# Methyltransferase (NCU05301) in Neurospora crassa

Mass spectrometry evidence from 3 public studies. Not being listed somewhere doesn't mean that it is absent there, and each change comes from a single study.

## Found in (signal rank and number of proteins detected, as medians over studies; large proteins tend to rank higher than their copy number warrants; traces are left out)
conidia | #190 of 3600 (1 study)
mycelium | #200 of 3600 (1 study)
cultured cells | #380 of 3200 (2 studies, 280 to 480)